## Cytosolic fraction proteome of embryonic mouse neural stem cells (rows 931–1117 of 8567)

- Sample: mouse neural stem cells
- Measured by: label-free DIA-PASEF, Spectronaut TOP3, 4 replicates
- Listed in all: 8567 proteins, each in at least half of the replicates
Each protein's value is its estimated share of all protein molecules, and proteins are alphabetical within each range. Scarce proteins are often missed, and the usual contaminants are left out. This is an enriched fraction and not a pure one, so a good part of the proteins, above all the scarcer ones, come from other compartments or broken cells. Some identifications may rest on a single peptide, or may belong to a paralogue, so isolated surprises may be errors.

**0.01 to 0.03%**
Acy1 (Aminoacylase-1) [Q99JW2]; Akap9 (A-kinase anchor protein 9) [Q70FJ1]; Akr1e2 (1,5-anhydro-D-fructose reductase) [Q9DCT1]; Aldoc (Fructose-bisphosphate aldolase C) [P05063]; Anapc4 (Anaphase-promoting complex subunit 4) [Q91W96]; Ap2s1 (AP-2 complex subunit sigma) [P62743]; Apeh (Acylamino-acid-releasing enzyme) [Q8R146]; Arih1 (E3 ubiquitin-protein ligase ARIH1) [Q9Z1K5]; Arpc3 (Actin-related protein 2/3 complex subunit 3) [Q9JM76]; Atp13a1 (Endoplasmic reticulum transmembrane helix translocase) [Q9EPE9]; Atp5mf (ATP synthase F(0) complex subunit f, mitochondrial) [P56135]; Atp5po (ATP synthase peripheral stalk subunit OSCP, mitochondrial) [Q9DB20]; Atp6v1e1 (V-type proton ATPase subunit E 1) [P50518]; Atp6v1g1 (V-type proton ATPase subunit G 1) [Q9CR51]; Bsg (Basigin) [P18572]; Cab39l (Calcium-binding protein 39-like) [Q9DB16].
Cabp7 (Calcium-binding protein 7) [Q91ZM8]; Calu (Calumenin) [O35887]; Ccdc124 (Coiled-coil domain-containing protein 124) [Q9D8X2]; Ccdc6 (Coiled-coil domain-containing protein 6) [D3YZP9]; Cd2bp2 (CD2 antigen cytoplasmic tail-binding protein 2) [Q9CWK3]; Cdc123 (Translation initiation factor eIF2 assembly protein) [Q8CII2]; Cdca8 (Borealin) [Q8BHX3]; Cdk11b (Cyclin-dependent kinase 11B) [P24788]; Cenpk (Centromere protein K) [Q9ESN5]; Cep170 (Centrosomal protein of 170 kDa) [Q6A065]; Cirbp (Cold-inducible RNA-binding protein) [P60824]; Clasp1 (CLIP-associating protein 1) [Q80TV8]; Clasp2 (CLIP-associating protein 2) [Q8BRT1]; Cnot1 (CCR4-NOT transcription complex subunit 1) [Q6ZQ08]; Cops8 (COP9 signalosome complex subunit 8) [Q8VBV7]; Crk (Adapter molecule crk) [Q64010].
Cryz (Quinone oxidoreductase) [P47199]; Csk (Tyrosine-protein kinase CSK) [P41241]; Ctbp2 (C-terminal-binding protein 2) [P56546]; Cul3 (Cullin-3) [Q9JLV5]; Cul4b (Cullin-4B) [A2A432]; Cycs (Cytochrome c, somatic) [P62897]; D1Pas1 (Putative ATP-dependent RNA helicase Pl10) [P16381]; Dctn1 (Dynactin subunit 1) [O08788]; Dctn3 (Dynactin subunit 3) [Q9Z0Y1]; Ddah1 (N(G),N(G)-dimethylarginine dimethylaminohydrolase 1) [Q9CWS0]; Ddx20 (Probable ATP-dependent RNA helicase DDX20) [Q9JJY4]; Dhx29 (ATP-dependent RNA helicase DHX29) [Q6PGC1]; Dhx36 (ATP-dependent DNA/RNA helicase DHX36) [Q8VHK9]; Dis3l2 (DIS3-like exonuclease 2) [Q8CI75]; Dnph1 (5-hydroxymethyl-dUMP N-hydrolase) [Q80VJ3]; Dpysl4 (Dihydropyrimidinase-related protein 4) [O35098].
Drap1 (Dr1-associated corepressor) [Q9D6N5]; Dtl (Denticleless protein homolog) [Q3TLR7]; Dynlrb1 (Dynein light chain roadblock-type 1) [P62627]; Efnb1 (Ephrin-B1) [P52795]; Eif2b5 (Translation initiation factor eIF2B subunit epsilon) [Q8CHW4]; Elp4 (Elongator complex protein 4) [Q9ER73]; Eml5 (Echinoderm microtubule-associated protein-like 5) [Q8BQM8]; Enoph1 (Enolase-phosphatase E1) [Q8BGB7]; Ensa (Alpha-endosulfine) [P60840]; Eny2 (Transcription and mRNA export factor ENY2) [Q9JIX0]; Epm2aip1 (EPM2A-interacting protein 1) [Q8VEH5]; Etfb (Electron transfer flavoprotein subunit beta) [Q9DCW4]; Fxr1 (RNA-binding protein FXR1) [Q61584]; Gabarapl2 (Gamma-aminobutyric acid receptor-associated protein-like 2) [P60521]; Gclm (Glutamate--cysteine ligase regulatory subunit) [O09172]; Gfus (GDP-L-fucose synthase) [P23591].
Gnai2 (Guanine nucleotide-binding protein G(i) subunit alpha-2) [P08752]; Gnb2 (Guanine nucleotide-binding protein G(I)/G(S)/G(T) subunit beta-2) [P62880]; Gng5 (Guanine nucleotide-binding protein G(I)/G(S)/G(O) subunit gamma-5) [Q80SZ7]; Gnl1 (Guanine nucleotide-binding protein-like 1) [P36916]; Gpc1 (Glypican-1) [Q9QZF2]; Gpc4 (Glypican-4) [P51655]; Grb2 (Growth factor receptor-bound protein 2) [Q60631]; Gtf2f2 (General transcription factor IIF subunit 2) [Q8R0A0]; Hcfc1 (Host cell factor 1) [Q61191]; Heatr3 (HEAT repeat-containing protein 3) [Q8BQM4]; Hirip3 (HIRA-interacting protein 3) [Q8BLH7]; Hnrnpl (Heterogeneous nuclear ribonucleoprotein L) [Q8R081]; Hpf1 (Histone PARylation factor 1) [Q8CFE2]; Hprt1 (Hypoxanthine-guanine phosphoribosyltransferase) [P00493]; Hspbp1 (Hsp70-binding protein 1) [Q99P31]; Huwe1 (E3 ubiquitin-protein ligase HUWE1) [Q7TMY8].
Ina (Alpha-internexin) [P46660]; Iqgap1 (Ras GTPase-activating-like protein IQGAP1) [Q9JKF1]; Irgq (Immunity-related GTPase family Q protein) [Q8VIM9]; Itpa (Inosine triphosphate pyrophosphatase) [Q9D892]; Iws1 (Protein IWS1 homolog) [Q8C1D8]; Jpt1 (Jupiter microtubule associated homolog 1) [P97825]; Kdelr2 (ER lumen protein-retaining receptor 2) [Q9CQM2]; Kdm3b (Lysine-specific demethylase 3B) [Q6ZPY7]; Kif15 (Kinesin-like protein KIF15) [Q6P9L6]; Klc2 (Kinesin light chain 2) [O88448]; Lancl2 (LanC-like protein 2) [Q9JJK2]; Lap3 (Cytosol aminopeptidase) [Q9CPY7]; Larp1 (La-related protein 1) [Q6ZQ58]; Lzic (Protein LZIC) [Q8K3C3]; Matr3 (Matrin-3) [Q8K310]; Mepce (7SK snRNA methylphosphate capping enzyme) [Q8K3A9].
Mob2 (MOB kinase activator 2) [Q8VI63]; Mpst (3-mercaptopyruvate sulfurtransferase) [Q99J99]; Mvd (Diphosphomevalonate decarboxylase) [Q99JF5]; Mybbp1a (Myb-binding protein 1A) [Q7TPV4]; Myl6 (Myosin light polypeptide 6) [Q60605]; Myo5a (Unconventional myosin-Va) [Q99104]; Naa10 (N-alpha-acetyltransferase 10) [Q9QY36]; Nampt (Nicotinamide phosphoribosyltransferase) [Q99KQ4]; Nckap1 (Nck-associated protein 1) [P28660]; Ndufa4 (Cytochrome c oxidase subunit NDUFA4) [Q62425]; Nedd8 (Ubiquitin-like protein NEDD8) [P29595]; Nono (Non-POU domain-containing octamer-binding protein) [Q99K48]; Npm3 (Nucleoplasmin-3) [Q9CPP0]; Nup85 (Nuclear pore complex protein Nup85) [Q8R480]; Nxf1 (Nuclear RNA export factor 1) [Q99JX7]; Oard1 (ADP-ribose glycohydrolase OARD1) [Q8R5F3].
Ogfr (Opioid growth factor receptor) [Q99PG2]; Osgep (tRNA N6-adenosine threonylcarbamoyltransferase) [Q8BWU5]; Pan2 (PAN2-PAN3 deadenylation complex catalytic subunit Pan2) [Q8BGF7]; Papss1 (Bifunctional 3'-phosphoadenosine 5'-phosphosulfate synthase 1) [Q60967]; Pbdc1 (Protein PBDC1) [Q9D0B6]; Pdcd6ip (Programmed cell death 6-interacting protein) [Q9WU78]; Pea15 (Astrocytic phosphoprotein PEA-15) [Q62048]; Pfdn5 (Prefoldin subunit 5) [Q9WU28]; Pgp (Glycerol-3-phosphate phosphatase) [Q8CHP8]; Phf6 (PHD finger protein 6) [Q9D4J7]; Pitpnb (Phosphatidylinositol transfer protein beta isoform) [P53811]; Pmvk (Phosphomevalonate kinase) [Q9D1G2]; Pold2 (DNA polymerase delta subunit 2) [O35654]; Pold3 (DNA polymerase delta subunit 3) [Q9EQ28]; Polr2b (DNA-directed RNA polymerase II subunit RPB2) [Q8CFI7]; Polr2c (DNA-directed RNA polymerase II subunit RPB3) [P97760].
Ppih (Peptidyl-prolyl cis-trans isomerase H) [Q9D868]; Ppp1r14b (Protein phosphatase 1 regulatory subunit 14B) [Q62084]; Prdx3 (Thioredoxin-dependent peroxide reductase, mitochondrial) [P20108]; Prkcsh (Glucosidase 2 subunit beta) [O08795]; Prpf4 (U4/U6 small nuclear ribonucleoprotein Prp4) [Q9DAW6]; Prpf8 (Pre-mRNA-processing-splicing factor 8) [Q99PV0]; Prpsap2 (Phosphoribosyl pyrophosphate synthase-associated protein 2) [Q8R574]; Ptpa (Serine/threonine-protein phosphatase 2A activator) [P58389]; Ptx3 (Pentraxin-related protein PTX3) [P48759]; Pum2 (Pumilio homolog 2) [Q80U58]; Q9D937 (Uncharacterized protein C11orf98 homolog); Qtrt1 (Queuine tRNA-ribosyltransferase catalytic subunit 1) [Q9JMA2]; Rab18 (Ras-related protein Rab-18) [P35293]; Rac1 (Ras-related C3 botulinum toxin substrate 1) [P63001]; Ranbp2 (E3 SUMO-protein ligase RanBP2) [Q9ERU9]; Rbbp9 (Serine hydrolase RBBP9) [O88851].
Rbm12 (RNA-binding protein 12) [Q8R4X3]; Rbp1 (Retinol-binding protein 1) [Q00915]; Rexo2 (Oligoribonuclease, mitochondrial) [Q9D8S4]; Rfc5 (Replication factor C subunit 5) [Q9D0F6]; Rnh1 (Ribonuclease inhibitor) [Q91VI7]; Rpa3 (Replication protein A 14 kDa subunit) [Q9CQ71]; Rprd1b (Regulation of nuclear pre-mRNA domain-containing protein 1B) [Q9CSU0]; Rps27l (Small ribosomal subunit protein eS27-like) [Q6ZWY3]; Rrm2 (Ribonucleoside-diphosphate reductase subunit M2) [P11157]; Rtf1 (RNA polymerase-associated protein RTF1 homolog) [A2AQ19]; Rufy3 (Protein RUFY3) [Q9D394]; Sec13 (Protein SEC13 homolog) [Q9D1M0]; Septin3 (Neuronal-specific septin-3) [Q9Z1S5]; Sesn2 (Sestrin-2) [P58043]; Setx (Probable helicase senataxin) [A2AKX3]; Sf1 (Splicing factor 1) [Q64213].
Sf3a3 (Splicing factor 3A subunit 3) [Q9D554]; Sh3bgrl (Adapter Sh3bgrl) [Q9JJU8]; Snw1 (SNW domain-containing protein 1) [Q9CSN1]; Sptan1 (Spectrin alpha chain, non-erythrocytic 1) [P16546]; Sri (Sorcin) [Q6P069]; Srp14 (Signal recognition particle 14 kDa protein) [P16254]; Strn4 (Striatin-4) [P58404]; Sumo2 (Small ubiquitin-related modifier 2) [P61957]; Tagln2 (Transgelin-2) [Q9WVA4]; Thumpd1 (THUMP domain-containing protein 1) [Q99J36]; Thumpd3 (tRNA (guanine(6)-N(2))-methyltransferase THUMP3) [P97770]; Timeless (Protein timeless homolog) [Q9R1X4]; Tnpo3 (Transportin-3) [Q6P2B1]; Tra2a (Transformer-2 protein homolog alpha) [Q6PFR5]; Trip13 (Pachytene checkpoint protein 2 homolog) [Q3UA06]; Tubal3 (Tubulin alpha chain-like 3) [Q3UX10].
Uba3 (NEDD8-activating enzyme E1 catalytic subunit) [Q8C878]; Ubap2l (Ubiquitin-associated protein 2-like) [Q80X50]; Ube4b (Ubiquitin conjugation factor E4 B) [Q9ES00]; Ubl5 (Ubiquitin-like protein 5) [Q9EPV8]; Ubxn7 (UBX domain-containing protein 7) [Q6P5G6]; Ufc1 (Ubiquitin-fold modifier-conjugating enzyme 1) [Q9CR09]; Utp15 (U3 small nucleolar RNA-associated protein 15 homolog) [Q8C7V3]; Vdac1 (Non-selective voltage-gated ion channel VDAC1) [Q60932]; Vps29 (Vacuolar protein sorting-associated protein 29) [Q9QZ88]; Xpnpep1 (Xaa-Pro aminopeptidase 1) [Q6P1B1]; Xrcc5 (X-ray repair cross-complementing protein 5) [P27641].